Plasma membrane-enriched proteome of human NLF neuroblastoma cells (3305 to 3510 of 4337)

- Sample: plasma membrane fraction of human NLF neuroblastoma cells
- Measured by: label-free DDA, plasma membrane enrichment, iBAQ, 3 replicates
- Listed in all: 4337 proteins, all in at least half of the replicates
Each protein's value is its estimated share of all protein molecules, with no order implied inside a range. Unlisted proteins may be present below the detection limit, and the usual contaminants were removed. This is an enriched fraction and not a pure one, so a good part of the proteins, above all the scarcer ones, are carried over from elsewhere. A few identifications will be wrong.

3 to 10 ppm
AATF [Q9NY61]: annotated in: nucleus and nucleolus; ABCB10 [Q9NRK6]: annotated in: mitochondrion; ABHD16A [O95870]: annotated in: membrane; ACVR1 [Q04771]: annotated in: membrane; ADCY6 [O43306]: annotated in: cell membrane and cell projection; AGRN [O00468]: annotated in: secreted and extracellular space; AKAP8 [O43823]: annotated in: nucleus and nucleolus; ALDH16A1 [Q8IZ83]; ANKIB1 [Q9P2G1]; ANKRD50 [Q9ULJ7]: annotated in: endosome; API5 [Q9BZZ5]: annotated in: nucleus and cytoplasm; AQR [O60306]: annotated in: nucleus and nucleoplasm; ARHGAP26 [Q9UNA1]: annotated in: endosome membrane and cytoplasm; ARHGEF40 [Q8TER5]: annotated in: cytoplasm; ARMC6 [Q6NXE6]; ASH2L [Q9UBL3]: annotated in: nucleus; ATF6 [P18850]: annotated in: endoplasmic reticulum and Golgi; ATG101 [Q9BSB4]: annotated in: cytoplasm and preautophagosomal structure; B3GALT1 [Q9Y5Z6]: annotated in: Golgi; B4GALT4 [O60513]: annotated in: Golgi and secreted; BAG5 [Q9UL15]; BCL2L12 [Q9HB09]; BDH1 [Q02338]: annotated in: mitochondrion; BMPR2 [Q13873]: annotated in: cell membrane; BMS1 [Q14692]: annotated in: nucleus and nucleolus; C2CD2L [O14523]: annotated in: endoplasmic reticulum and cell membrane.
C2orf72 [A6NCS6]; CCDC124 [Q96CT7]: annotated in: cytoplasm and cytoskeleton; CCDC88A [Q3V6T2]: annotated in: cell membrane and cytoplasm; CDC42BPA [Q5VT25]: annotated in: cytoplasm and cell projection; CDK17 [Q00537]; CELF1 [Q92879]: annotated in: nucleus and cytoplasm; CENPV [Q7Z7K6]: annotated in: chromosome and centromere; CFAP36 [Q96G28]: annotated in: nucleus and cytoplasm; CHRNA3 [P32297]: annotated in: synaptic cell membrane and cell membrane; CLASP2 [O75122]: annotated in: cytoplasm and cytoskeleton; CNOT9 [Q92600]: annotated in: nucleus and cytoplasm; COLGALT2 [Q8IYK4]: annotated in: endoplasmic reticulum; COMMD4 [Q9H0A8]: annotated in: cytoplasm and nucleus; CPNE8 [Q86YQ8]; CPSF7 [Q8N684]: annotated in: nucleus and cytoplasm; CPT2 [P23786]: annotated in: mitochondrion; CRYZL1 [O95825]: annotated in: early endosome; CSK [P41240]: annotated in: cytoplasm and cell membrane; CUL2 [Q13617]: annotated in: nucleus; CUL4B [Q13620]: annotated in: cytoplasm and nucleus; DAP3 [P51398]: annotated in: mitochondrion; DCAF13 [Q9NV06]: annotated in: nucleus and nucleolus; DCP1A [Q9NPI6]: annotated in: cytoplasm and p-body; DCX [O43602]: annotated in: cytoplasm and cell projection; DDX55 [Q8NHQ9]: annotated in: nucleus and nucleoplasm; DECR1 [Q16698]: annotated in: mitochondrion.
DECR2 [Q9NUI1]: annotated in: peroxisome; DHRS13 [Q6UX07]: annotated in: secreted; DHX38 [Q92620]: annotated in: nucleus; DIP2C [Q9Y2E4]; DNAJA3 [Q96EY1]: annotated in: mitochondrion and cytoplasm; DNPEP [Q9ULA0]: annotated in: cytoplasm; DNPH1 [O43598]: annotated in: cytoplasm and nucleus; DOLK [Q9UPQ8]: annotated in: endoplasmic reticulum; DPCD [Q9BVM2]; DPP7 [Q9UHL4]: annotated in: lysosome and cytoplasmic vesicle; DUSP12 [Q9UNI6]: annotated in: nucleus and cytoplasm; EFHD2 [Q96C19]: annotated in: membrane raft; EIF4A2 [Q14240]; EIF4B [P23588]; ERCC3 [P19447]: annotated in: nucleus; ESD [P10768]: annotated in: cytoplasm and cytoplasmic vesicle; ETFDH [Q16134]: annotated in: mitochondrion; FAM91A1 [Q658Y4]: annotated in: Golgi and cytoplasmic vesicle; FMR1 [Q06787]: annotated in: cytoplasm and cytoplasmic ribonucleoprotein granule; FRS2 [Q8WU20]: annotated in: endomembrane system; GALNT13 [Q8IUC8]: annotated in: Golgi; GATAD2A [Q86YP4]: annotated in: nucleus and chromosome; GEMIN5 [Q8TEQ6]: annotated in: nucleus and nucleoplasm; GHITM [Q9H3K2]: annotated in: mitochondrion; GPR108 [Q9NPR9]: annotated in: Golgi; GSTM1 [P09488]: annotated in: cytoplasm.
HDHD2 [Q9H0R4]; HEPH [Q9BQS7]: annotated in: basolateral cell membrane; HP1BP3 [Q5SSJ5]: annotated in: nucleus and chromosome; KCMF1 [Q9P0J7]: annotated in: cytoplasm and late endosome; KDM1A [O60341]: annotated in: nucleus and chromosome; KLHL13 [Q9P2N7]; LMTK2 [Q8IWU2]: annotated in: membrane; LRCH2 [Q5VUJ6]; LRP6 [O75581]: annotated in: cell membrane and endoplasmic reticulum; LSM14B [Q9BX40]: annotated in: cytoplasm and cytoplasmic ribonucleoprotein granule; LUC7L [Q9NQ29]; MACO1 [Q8N5G2]: annotated in: nucleus and cell projection; MAK16 [Q9BXY0]: annotated in: nucleus and nucleolus; MAP1A [P78559]: annotated in: cytoplasm and cytoskeleton; MAP2 [P11137]: annotated in: cytoplasm and cytoskeleton; MICAL1 [Q8TDZ2]: annotated in: cytoplasm and cytoskeleton; MIEF1 [Q9NQG6]: annotated in: mitochondrion; MOV10 [Q9HCE1]: annotated in: cytoplasm and p-body; MPC1 [Q9Y5U8]: annotated in: mitochondrion; MRPS22 [P82650]: annotated in: mitochondrion; MRPS31 [Q92665]: annotated in: mitochondrion; MRPS35 [P82673]: annotated in: mitochondrion; MYCBP2 [O75592]: annotated in: nucleus and cell projection; NDRG1 [Q92597]: annotated in: cytoplasm and cytosol; NECAP1 [Q8NC96]: annotated in: cytoplasmic vesicle and clathrin-coated vesicle membrane; NIPSNAP2 [O75323]: annotated in: mitochondrion.
NOB1 [Q9ULX3]: annotated in: nucleus; NOL6 [Q9H6R4]: annotated in: nucleus and nucleolus; NOMO2/NOMO3 [Q5JPE7]: annotated in: endoplasmic reticulum; NOTCH1 [P46531]: annotated in: cell membrane and late endosome membrane; NT5C2 [P49902]: annotated in: cytoplasm and cytosol; NUDT12 [Q9BQG2]: annotated in: cytoplasm and peroxisome; NUMB [P49757]: annotated in: cell membrane and endosome membrane; NUS1 [Q96E22]: annotated in: endoplasmic reticulum; OGDH [Q02218]: annotated in: mitochondrion and nucleus; OGFOD1 [Q8N543]: annotated in: cytoplasm and nucleus; OSBPL11 [Q9BXB4]: annotated in: late endosome membrane and Golgi; PAIP1 [Q9H074]: annotated in: cytoplasm; PCNP [Q8WW12]: annotated in: nucleus; PDCD4 [Q53EL6]: annotated in: nucleus and cytoplasm; PDE3B [Q13370]: annotated in: membrane; PEA15 [Q15121]: annotated in: cytoplasm; PECR [Q9BY49]: annotated in: peroxisome; PEX16 [Q9Y5Y5]: annotated in: peroxisome; PI4K2B [Q8TCG2]: annotated in: cytoplasm and cytosol; PIGN [O95427]: annotated in: endoplasmic reticulum; PIK3C3 [Q8NEB9]: annotated in: midbody and late endosome; PIP4K2A [P48426]: annotated in: cell membrane and nucleus; PISD [Q9UG56]: annotated in: mitochondrion and cytoplasm; PLCB4 [Q15147]: annotated in: cell membrane; PLCD3 [Q8N3E9]: annotated in: membrane and cytoplasm; PMM2 [O15305]: annotated in: cytoplasm.
POLR1G [O15446]: annotated in: nucleus and nucleolus; POMGNT2 [Q8NAT1]: annotated in: endoplasmic reticulum; POMT2 [Q9UKY4]: annotated in: endoplasmic reticulum; PPM1F [P49593]; PPP1R3F [Q6ZSY5]: annotated in: membrane; PPP1R8 [Q12972]: annotated in: nucleus and cytoplasm; PPP5C [P53041]: annotated in: nucleus and cytoplasm; PPP6R1 [Q9UPN7]: annotated in: cytoplasm; PPP6R3 [Q5H9R7]: annotated in: cytoplasm and nucleus; PRC1 [O43663]: annotated in: nucleus and cytoplasm; PRR36 [Q9H6K5]; PTPRE [P23469]: annotated in: cell membrane and cytoplasm; RAB3GAP2 [Q9H2M9]: annotated in: cytoplasm and endoplasmic reticulum; RDH13 [Q8NBN7]: annotated in: mitochondrion; RHBDF1 [Q96CC6]: annotated in: endoplasmic reticulum and Golgi; RING1 [Q06587]: annotated in: nucleus; RMND1 [Q9NWS8]: annotated in: mitochondrion; RNFT2 [Q96EX2]: annotated in: membrane; RNMT [O43148]: annotated in: nucleus; RPAP3 [Q9H6T3]; RPRD1B [Q9NQG5]: annotated in: nucleus; RPTOR [Q8N122]: annotated in: lysosome and cytoplasm; RRP9 [O43818]: annotated in: nucleus and nucleolus; RSU1 [Q15404]; RUFY1 [Q96T51]: annotated in: early endosome membrane; SAMD4B [Q5PRF9]: annotated in: cytoplasm and nucleus.
SAMD8 [Q96LT4]: annotated in: endoplasmic reticulum; SAPCD2 [Q86UD0]: annotated in: cytoplasm and nucleus; SCAP [Q12770]: annotated in: endoplasmic reticulum and Golgi; SEC24A [O95486]: annotated in: cytoplasmic vesicle and copii-coated vesicle membrane; SELENON [Q9NZV5]: annotated in: endoplasmic reticulum; SGMS1 [Q86VZ5]: annotated in: Golgi; SH3PXD2B [A1X283]: annotated in: cytoplasm and cell projection; SIPA1L2 [Q9P2F8]; SKIC2 [Q15477]: annotated in: nucleus and cytoplasm; SLC25A33 [Q9BSK2]: annotated in: mitochondrion; SLC26A11 [Q86WA9]: annotated in: cell membrane and lysosome; SLC27A1 [Q6PCB7]: annotated in: cell membrane and endomembrane system; SLC4A2 [P04920]: annotated in: apical cell membrane and basolateral cell membrane; SMARCD1 [Q96GM5]: annotated in: nucleus; SMUG1 [Q53HV7]: annotated in: nucleus; SNX19 [Q92543]: annotated in: early endosome membrane and cytoplasmic vesicle membrane; SPR [P35270]: annotated in: cytoplasm; SRPK1 [Q96SB4]: annotated in: cytoplasm and nucleus; SRRT [Q9BXP5]: annotated in: nucleus and nucleoplasm; STAT3 [P40763]: annotated in: cytoplasm and nucleus; STK4 [Q13043]: annotated in: cytoplasm and nucleus; TACO1 [Q9BSH4]: annotated in: mitochondrion; TAOK3 [Q9H2K8]: annotated in: cytoplasm and cell membrane; TBC1D15 [Q8TC07]: annotated in: cytoplasm; TBCC [Q15814]: annotated in: cytoplasm; THG1L [Q9NWX6]: annotated in: cytoplasm and mitochondrion.
TLN2 [Q9Y4G6]: annotated in: cytoplasm and cell junction; TMEM39B [Q9GZU3]: annotated in: endoplasmic reticulum; TMEM68 [Q96MH6]: annotated in: endoplasmic reticulum; TP53BP1 [Q12888]: annotated in: nucleus and chromosome; TP53I3 [Q53FA7]; TPGS1 [Q6ZTW0]: annotated in: cytoplasm and cytoskeleton; TRAF2 [Q12933]: annotated in: cytoplasm; TRPC4 [Q9UBN4]: annotated in: cell membrane; TTYH2 [Q9BSA4]: annotated in: cell membrane; UBXN6 [Q9BZV1]: annotated in: cytoplasm and cytosol; UGGT2 [Q9NYU1]: annotated in: endoplasmic reticulum; UNC93B1 [Q9H1C4]: annotated in: endoplasmic reticulum and endosome; UPF3B [Q9BZI7]: annotated in: nucleus and cytoplasm; USP13 [Q92995]: annotated in: cytoplasm; UTP6 [Q9NYH9]: annotated in: nucleus and nucleolus; VASP [P50552]: annotated in: cytoplasm and cytoskeleton; VPS13C [Q709C8]: annotated in: mitochondrion and lipid droplet; VPS39 [Q96JC1]: annotated in: cytoplasm and lysosome; WARS1 [P23381]: annotated in: cytoplasm; WDR3 [Q9UNX4]: annotated in: nucleus and nucleolus; WDR41 [Q9HAD4]: annotated in: cytoplasm; WDR43 [Q15061]: annotated in: nucleus and nucleolus; XPO7 [Q9UIA9]: annotated in: cytoplasm and nucleus; ZC3HC1 [Q86WB0]: annotated in: nucleus.